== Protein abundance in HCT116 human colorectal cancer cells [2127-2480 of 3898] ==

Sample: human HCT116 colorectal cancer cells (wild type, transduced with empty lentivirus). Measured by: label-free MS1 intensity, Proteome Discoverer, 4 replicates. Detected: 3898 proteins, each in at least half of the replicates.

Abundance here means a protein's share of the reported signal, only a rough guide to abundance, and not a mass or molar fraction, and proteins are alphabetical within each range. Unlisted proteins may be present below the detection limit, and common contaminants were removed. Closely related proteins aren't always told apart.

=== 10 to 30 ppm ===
{"symbol": "ACADS", "accession": "P16219"}
{"symbol": "ACADSB", "accession": "P45954"}
{"symbol": "ACAP2", "accession": "Q15057"}
{"symbol": "ACTR1B", "accession": "P42025"}
{"symbol": "ADISSP", "accession": "Q9GZN8"}
{"symbol": "ADNP", "accession": "Q9H2P0"}
{"symbol": "AFG2A", "accession": "Q8NB90"}
{"symbol": "AK6", "accession": "Q9Y3D8"}
{"symbol": "AKAP13", "accession": "Q12802"}
{"symbol": "AKR1B1", "accession": "P15121"}
{"symbol": "APIP", "accession": "Q96GX9"}
{"symbol": "ARFGAP1", "accession": "Q8N6T3"}
{"symbol": "ARFGAP2", "accession": "Q8N6H7"}
{"symbol": "ARFIP2", "accession": "P53365"}
{"symbol": "ARHGAP1", "accession": "Q07960"}
{"symbol": "ARL8A", "accession": "Q96BM9"}
{"symbol": "ARMC1", "accession": "Q9NVT9"}
{"symbol": "ARMT1", "accession": "Q9H993"}
{"symbol": "ASCC2", "accession": "Q9H1I8"}
{"symbol": "ASF1B", "accession": "Q9NVP2"}
{"symbol": "ATG16L1", "accession": "Q676U5"}
{"symbol": "ATG3", "accession": "Q9NT62"}
{"symbol": "ATG4B", "accession": "Q9Y4P1"}
{"symbol": "ATP13A1", "accession": "Q9HD20"}
{"symbol": "ATP1A3", "accession": "P13637"}
{"symbol": "ATP6V1F", "accession": "Q16864"}
{"symbol": "BAG5", "accession": "Q9UL15"}
{"symbol": "BRAT1", "accession": "Q6PJG6"}
{"symbol": "BRCC3", "accession": "P46736"}
{"symbol": "BRD2", "accession": "P25440"}
{"symbol": "BTAF1", "accession": "O14981"}
{"symbol": "BUD23", "accession": "O43709"}
{"symbol": "C19orf25", "accession": "Q9UFG5"}
{"symbol": "CAMK2G", "accession": "Q13555"}
{"symbol": "CARM1", "accession": "Q86X55"}
{"symbol": "CCDC43", "accession": "Q96MW1"}
{"symbol": "CCDC51", "accession": "Q96ER9"}
{"symbol": "CCDC9", "accession": "Q9Y3X0"}
{"symbol": "CD109", "accession": "Q6YHK3"}
{"symbol": "CDA", "accession": "P32320"}
{"symbol": "CDCP1", "accession": "Q9H5V8"}
{"symbol": "CDH3", "accession": "P22223"}
{"symbol": "CDK2", "accession": "P24941"}
{"symbol": "CDK4", "accession": "P11802"}
{"symbol": "CDK6", "accession": "Q00534"}
{"symbol": "CELF1", "accession": "Q92879"}
{"symbol": "CERS2", "accession": "Q96G23"}
{"symbol": "CETN2", "accession": "P41208"}
{"symbol": "CFAP20", "accession": "Q9Y6A4"}
{"symbol": "CFL2", "accession": "Q9Y281"}
{"symbol": "CHAF1A", "accession": "Q13111"}
{"symbol": "CHCHD4", "accession": "Q8N4Q1"}
{"symbol": "CHMP2A", "accession": "O43633"}
{"symbol": "CHMP4B", "accession": "Q9H444"}
{"symbol": "CIP2A", "accession": "Q8TCG1"}
{"symbol": "CLIP1", "accession": "P30622"}
{"symbol": "CLPTM1L", "accession": "Q96KA5"}
{"symbol": "COX20", "accession": "Q5RI15"}
{"symbol": "CPSF3", "accession": "Q9UKF6"}
{"symbol": "CPSF4", "accession": "O95639"}
{"symbol": "CPSF7", "accession": "Q8N684"}
{"symbol": "CRNKL1", "accession": "Q9BZJ0"}
{"symbol": "CSK", "accession": "P41240"}
{"symbol": "CSNK2A2", "accession": "P19784"}
{"symbol": "CSRP1", "accession": "P21291"}
{"symbol": "CTSA", "accession": "P10619"}
{"symbol": "CUSTOS", "accession": "Q96C57"}
{"symbol": "DCAF1", "accession": "Q9Y4B6"}
{"symbol": "DCAF13", "accession": "Q9NV06"}
{"symbol": "DCUN1D1", "accession": "Q96GG9"}
{"symbol": "DDRGK1", "accession": "Q96HY6"}
{"symbol": "DDX31", "accession": "Q9H8H2"}
{"symbol": "DDX41", "accession": "Q9UJV9"}
{"symbol": "DENR", "accession": "O43583"}
{"symbol": "DHPS", "accession": "P49366"}
{"symbol": "DHRS2", "accession": "Q13268"}
{"symbol": "DHX29", "accession": "Q7Z478"}
{"symbol": "DIDO1", "accession": "Q9BTC0"}
{"symbol": "DIMT1", "accession": "Q9UNQ2"}
{"symbol": "DNAJC2", "accession": "Q99543"}
{"symbol": "DOCK7", "accession": "Q96N67"}
{"symbol": "DPP9", "accession": "Q86TI2"}
{"symbol": "DPYSL5", "accession": "Q9BPU6"}
{"symbol": "DRG2", "accession": "P55039"}
{"symbol": "DYNLT1", "accession": "P63172"}
{"symbol": "ECI2", "accession": "O75521"}
{"symbol": "EEA1", "accession": "Q15075"}
{"symbol": "EHBP1L1", "accession": "Q8N3D4"}
{"symbol": "EIF1AD", "accession": "Q8N9N8"}
{"symbol": "EIF2B2", "accession": "P49770"}
{"symbol": "EIF2B3", "accession": "Q9NR50"}
{"symbol": "EIF2B4", "accession": "Q9UI10"}
{"symbol": "EIF4EBP1", "accession": "Q13541"}
{"symbol": "ELP2", "accession": "Q6IA86"}
{"symbol": "EMC8", "accession": "O43402"}
{"symbol": "EML3", "accession": "Q32P44"}
{"symbol": "ERLIN2", "accession": "O94905"}
{"symbol": "FADD", "accession": "Q13158"}
{"symbol": "FAHD1", "accession": "Q6P587"}
{"symbol": "FAM136A", "accession": "Q96C01"}
{"symbol": "FBLN1", "accession": "P23142"}
{"symbol": "FBXO22", "accession": "Q8NEZ5"}
{"symbol": "FERMT2", "accession": "Q96AC1"}
{"symbol": "FKBP9", "accession": "O95302"}
{"symbol": "FTL", "accession": "P02792"}
{"symbol": "GAN", "accession": "Q9H2C0"}
{"symbol": "GBE1", "accession": "Q04446"}
{"symbol": "GET4", "accession": "Q7L5D6"}
{"symbol": "GHITM", "accession": "Q9H3K2"}
{"symbol": "GID8", "accession": "Q9NWU2"}
{"symbol": "GLRX5", "accession": "Q86SX6"}
{"symbol": "GMPPA", "accession": "Q96IJ6"}
{"symbol": "GMPPB", "accession": "Q9Y5P6"}
{"symbol": "GNA11", "accession": "P29992"}
{"symbol": "GNAS", "accession": "Q5JWF2"}
{"symbol": "GNG12", "accession": "Q9UBI6"}
{"symbol": "GNL3L", "accession": "Q9NVN8"}
{"symbol": "GNPNAT1", "accession": "Q96EK6"}
{"symbol": "GOLM1", "accession": "Q8NBJ4"}
{"symbol": "GOPC", "accession": "Q9HD26"}
{"symbol": "GPAT3", "accession": "Q53EU6"}
{"symbol": "GTF3C1", "accession": "Q12789"}
{"symbol": "GTPBP10", "accession": "A4D1E9"}
{"symbol": "GYG1", "accession": "P46976"}
{"symbol": "GYS1", "accession": "P13807"}
{"symbol": "HDDC2", "accession": "Q7Z4H3"}
{"symbol": "HLTF", "accession": "Q14527"}
{"symbol": "HMGCS1", "accession": "Q01581"}
{"symbol": "HMOX1", "accession": "P09601"}
{"symbol": "HOOK1", "accession": "Q9UJC3"}
{"symbol": "HSDL1", "accession": "Q3SXM5"}
{"symbol": "ILVBL", "accession": "A1L0T0"}
{"symbol": "IMP3", "accession": "Q9NV31"}
{"symbol": "IRF2BPL", "accession": "Q9H1B7"}
{"symbol": "ISOC2", "accession": "Q96AB3"}
{"symbol": "KDM1A", "accession": "O60341"}
{"symbol": "KIF11", "accession": "P52732"}
{"symbol": "LACTB2", "accession": "Q53H82"}
{"symbol": "LAMB1", "accession": "P07942"}
{"symbol": "LAMTOR3", "accession": "Q9UHA4"}
{"symbol": "LANCL2", "accession": "Q9NS86"}
{"symbol": "LIG3", "accession": "P49916"}
{"symbol": "LIN7A", "accession": "O14910"}
{"symbol": "LLGL1", "accession": "Q15334"}
{"symbol": "LSG1", "accession": "Q9H089"}
{"symbol": "LSM14B", "accession": "Q9BX40"}
{"symbol": "LSM6", "accession": "P62312"}
{"symbol": "M6PR", "accession": "P20645"}
{"symbol": "MAIP1", "accession": "Q8WWC4"}
{"symbol": "MAK16", "accession": "Q9BXY0"}
{"symbol": "MBD3", "accession": "O95983"}
{"symbol": "MCAT", "accession": "Q8IVS2"}
{"symbol": "MEPCE", "accession": "Q7L2J0"}
{"symbol": "METTL1", "accession": "Q9UBP6"}
{"symbol": "METTL14", "accession": "Q9HCE5"}
{"symbol": "METTL3", "accession": "Q86U44"}
{"symbol": "MFAP1", "accession": "P55081"}
{"symbol": "MFF", "accession": "Q9GZY8"}
{"symbol": "MGST1", "accession": "P10620"}
{"symbol": "MIPEP", "accession": "Q99797"}
{"symbol": "MOGS", "accession": "Q13724"}
{"symbol": "MPI", "accession": "P34949"}
{"symbol": "MPP7", "accession": "Q5T2T1"}
{"symbol": "MPRIP", "accession": "Q6WCQ1"}
{"symbol": "MRPL13", "accession": "Q9BYD1"}
{"symbol": "MRPL21", "accession": "Q7Z2W9"}
{"symbol": "MRPL42", "accession": "Q9Y6G3"}
{"symbol": "MRPL43", "accession": "Q8N983"}
{"symbol": "MRPL45", "accession": "Q9BRJ2"}
{"symbol": "MRPL53", "accession": "Q96EL3"}
{"symbol": "MRPL55", "accession": "Q7Z7F7"}
{"symbol": "MRPL9", "accession": "Q9BYD2"}
{"symbol": "MRPS11", "accession": "P82912"}
{"symbol": "MRPS14", "accession": "O60783"}
{"symbol": "MRPS18B", "accession": "Q9Y676"}
{"symbol": "MRPS25", "accession": "P82663"}
{"symbol": "MRPS26", "accession": "Q9BYN8"}
{"symbol": "MRPS30", "accession": "Q9NP92"}
{"symbol": "MRPS34", "accession": "P82930"}
{"symbol": "MRPS5", "accession": "P82675"}
{"symbol": "MRPS6", "accession": "P82932"}
{"symbol": "MTOR", "accession": "P42345"}
{"symbol": "MTPAP", "accession": "Q9NVV4"}
{"symbol": "MXRA7", "accession": "P84157"}
{"symbol": "MYO18A", "accession": "Q92614"}
{"symbol": "NAGK", "accession": "Q9UJ70"}
{"symbol": "NCAPG2", "accession": "Q86XI2"}
{"symbol": "NDRG3", "accession": "Q9UGV2"}
{"symbol": "NDUFA11", "accession": "Q86Y39"}
{"symbol": "NDUFA6", "accession": "P56556"}
{"symbol": "NDUFB9", "accession": "Q9Y6M9"}
{"symbol": "NELFE", "accession": "P18615"}
{"symbol": "NEMF", "accession": "O60524"}
{"symbol": "NFXL1", "accession": "Q6ZNB6"}
{"symbol": "NFYA", "accession": "P23511"}
{"symbol": "NHERF2", "accession": "Q15599"}
{"symbol": "NIT1", "accession": "Q86X76"}
{"symbol": "NOA1", "accession": "Q8NC60"}
{"symbol": "NOC2L", "accession": "Q9Y3T9"}
{"symbol": "NSDHL", "accession": "Q15738"}
{"symbol": "NUDCD2", "accession": "Q8WVJ2"}
{"symbol": "NUDT19", "accession": "A8MXV4"}
{"symbol": "NUP153", "accession": "P49790"}
{"symbol": "NUP35", "accession": "Q8NFH5"}
{"symbol": "NUP43", "accession": "Q8NFH3"}
{"symbol": "NUP58", "accession": "Q9BVL2"}
{"symbol": "NUP88", "accession": "Q99567"}
{"symbol": "ORC2", "accession": "Q13416"}
{"symbol": "OSBPL3", "accession": "Q9H4L5"}
{"symbol": "PAK4", "accession": "O96013"}
{"symbol": "PALS2", "accession": "Q9NZW5"}
{"symbol": "PARVA", "accession": "Q9NVD7"}
{"symbol": "PCID2", "accession": "Q5JVF3"}
{"symbol": "PCK2", "accession": "Q16822"}
{"symbol": "PCYOX1", "accession": "Q9UHG3"}
{"symbol": "PCYT1A", "accession": "P49585"}
{"symbol": "PDS5B", "accession": "Q9NTI5"}
{"symbol": "PELO", "accession": "Q9BRX2"}
{"symbol": "PIP4K2C", "accession": "Q8TBX8"}
{"symbol": "PITRM1", "accession": "Q5JRX3"}
{"symbol": "PKN1", "accession": "Q16512"}
{"symbol": "PKN2", "accession": "Q16513"}
{"symbol": "PKP3", "accession": "Q9Y446"}
{"symbol": "PLOD1", "accession": "Q02809"}
{"symbol": "PM20D2", "accession": "Q8IYS1"}
{"symbol": "PNO1", "accession": "Q9NRX1"}
{"symbol": "PNPO", "accession": "Q9NVS9"}
{"symbol": "POGZ", "accession": "Q7Z3K3"}
{"symbol": "POLR2J", "accession": "P52435"}
{"symbol": "PON2", "accession": "Q15165"}
{"symbol": "PPCS", "accession": "Q9HAB8"}
{"symbol": "PPFIA1", "accession": "Q13136"}
{"symbol": "PPIF", "accession": "P30405"}
{"symbol": "PPM1A", "accession": "P35813"}
{"symbol": "PPP1CC", "accession": "P36873"}
{"symbol": "PPP1R18", "accession": "Q6NYC8"}
{"symbol": "PREB", "accession": "Q9HCU5"}
{"symbol": "PRKCD", "accession": "Q05655"}
{"symbol": "PRKD2", "accession": "Q9BZL6"}
{"symbol": "PRORP", "accession": "O15091"}
{"symbol": "PSMD9", "accession": "O00233"}
{"symbol": "PTER", "accession": "Q96BW5"}
{"symbol": "PTPN12", "accession": "Q05209"}
{"symbol": "PTPN23", "accession": "Q9H3S7"}
{"symbol": "QDPR", "accession": "P09417"}
{"symbol": "QSOX2", "accession": "Q6ZRP7"}
{"symbol": "RAB35", "accession": "Q15286"}
{"symbol": "RAB3D", "accession": "O95716"}
{"symbol": "RABGGTA", "accession": "Q92696"}
{"symbol": "RACGAP1", "accession": "Q9H0H5"}
{"symbol": "RAE1", "accession": "P78406"}
{"symbol": "RANBP3", "accession": "Q9H6Z4"}
{"symbol": "RAP2B", "accession": "P61225"}
{"symbol": "RB1", "accession": "P06400"}
{"symbol": "RBM12B", "accession": "Q8IXT5"}
{"symbol": "RBM22", "accession": "Q9NW64"}
{"symbol": "RCOR1", "accession": "Q9UKL0"}
{"symbol": "RECQL", "accession": "P46063"}
{"symbol": "RHEB", "accession": "Q15382"}
{"symbol": "RIN1", "accession": "Q13671"}
{"symbol": "RING1", "accession": "Q06587"}
{"symbol": "RIOX2", "accession": "Q8IUF8"}
{"symbol": "RIPK1", "accession": "Q13546"}
{"symbol": "RLIG1", "accession": "Q8N999"}
{"symbol": "RNASEH2A", "accession": "O75792"}
{"symbol": "RNF114", "accession": "Q9Y508"}
{"symbol": "RNGTT", "accession": "O60942"}
{"symbol": "ROCK1", "accession": "Q13464"}
{"symbol": "RPAP3", "accession": "Q9H6T3"}
{"symbol": "RPIA", "accession": "P49247"}
{"symbol": "RPS19BP1", "accession": "Q86WX3"}
{"symbol": "RRAS", "accession": "P10301"}
{"symbol": "RRP7A", "accession": "Q9Y3A4"}
{"symbol": "SAP30BP", "accession": "Q9UHR5"}
{"symbol": "SCAMP1", "accession": "O15126"}
{"symbol": "SCO2", "accession": "O43819"}
{"symbol": "SDSL", "accession": "Q96GA7"}
{"symbol": "SEC11A", "accession": "P67812"}
{"symbol": "SEC61G", "accession": "P60059"}
{"symbol": "SEPTIN8", "accession": "Q92599"}
{"symbol": "SGPL1", "accession": "O95470"}
{"symbol": "SLC25A10", "accession": "Q9UBX3"}
{"symbol": "SLC25A22", "accession": "Q9H936"}
{"symbol": "SLC25A24", "accession": "Q6NUK1"}
{"symbol": "SLC39A14", "accession": "Q15043"}
{"symbol": "SLC4A1AP", "accession": "Q9BWU0"}
{"symbol": "SLX9", "accession": "Q9NSI2"}
{"symbol": "SNX12", "accession": "Q9UMY4"}
{"symbol": "SNX9", "accession": "Q9Y5X1"}
{"symbol": "SPCS2", "accession": "Q15005"}
{"symbol": "SPTLC2", "accession": "O15270"}
{"symbol": "SRI", "accession": "P30626"}
{"symbol": "STAG2", "accession": "Q8N3U4"}
{"symbol": "STRN", "accession": "O43815"}
{"symbol": "STT3A", "accession": "P46977"}
{"symbol": "STUB1", "accession": "Q9UNE7"}
{"symbol": "STX12", "accession": "Q86Y82"}
{"symbol": "STX18", "accession": "Q9P2W9"}
{"symbol": "STX7", "accession": "O15400"}
{"symbol": "SUMF2", "accession": "Q8NBJ7"}
{"symbol": "SWAP70", "accession": "Q9UH65"}
{"symbol": "TAB1", "accession": "Q15750"}
{"symbol": "TACC1", "accession": "O75410"}
{"symbol": "TACC3", "accession": "Q9Y6A5"}
{"symbol": "TBC1D15", "accession": "Q8TC07"}
{"symbol": "TBCB", "accession": "Q99426"}
{"symbol": "TBK1", "accession": "Q9UHD2"}
{"symbol": "TBL2", "accession": "Q9Y4P3"}
{"symbol": "TERF2", "accession": "Q15554"}
{"symbol": "TFAM", "accession": "Q00059"}
{"symbol": "THUMPD1", "accession": "Q9NXG2"}
{"symbol": "TIMM17A", "accession": "Q99595"}
{"symbol": "TM9SF3", "accession": "Q9HD45"}
{"symbol": "TMED5", "accession": "Q9Y3A6"}
{"symbol": "TMEM70", "accession": "Q9BUB7"}
{"symbol": "TMTC3", "accession": "Q6ZXV5"}
{"symbol": "TNKS1BP1", "accession": "Q9C0C2"}
{"symbol": "TOR1AIP2", "accession": "Q8NFQ8"}
{"symbol": "TRIM47", "accession": "Q96LD4"}
{"symbol": "TRIOBP", "accession": "Q9H2D6"}
{"symbol": "TRIR", "accession": "Q9BQ61"}
{"symbol": "TRMT1L", "accession": "Q7Z2T5"}
{"symbol": "TRMT2A", "accession": "Q8IZ69"}
{"symbol": "TRMT5", "accession": "Q32P41"}
{"symbol": "TSC22D1", "accession": "Q15714"}
{"symbol": "TTC19", "accession": "Q6DKK2"}
{"symbol": "TTC27", "accession": "Q6P3X3"}
{"symbol": "TXN2", "accession": "Q99757"}
{"symbol": "TYMP", "accession": "P19971"}
{"symbol": "U2AF1", "accession": "Q01081"}
{"symbol": "UBE2G2", "accession": "P60604"}
{"symbol": "UBE2H", "accession": "P62256"}
{"symbol": "UBE2T", "accession": "Q9NPD8"}
{"symbol": "UBL4A", "accession": "P11441"}
{"symbol": "UBL5", "accession": "Q9BZL1"}
{"symbol": "UBLCP1", "accession": "Q8WVY7"}
{"symbol": "UBXN4", "accession": "Q92575"}
{"symbol": "UNG", "accession": "P13051"}
{"symbol": "USP36", "accession": "Q9P275"}
{"symbol": "VAV2", "accession": "P52735"}
{"symbol": "VIRMA", "accession": "Q69YN4"}
{"symbol": "VPS25", "accession": "Q9BRG1"}
{"symbol": "WAPL", "accession": "Q7Z5K2"}
{"symbol": "WBP11", "accession": "Q9Y2W2"}
{"symbol": "WDR26", "accession": "Q9H7D7"}
{"symbol": "WDR44", "accession": "Q5JSH3"}
{"symbol": "WDR5", "accession": "P61964"}
{"symbol": "XAB2", "accession": "Q9HCS7"}
{"symbol": "YIF1B", "accession": "Q5BJH7"}
{"symbol": "YRDC", "accession": "Q86U90"}
{"symbol": "YY1", "accession": "P25490"}
{"symbol": "ZC3H18", "accession": "Q86VM9"}
{"symbol": "ZFAND1", "accession": "Q8TCF1"}
{"symbol": "ZNG1C", "accession": "Q5JTY5"}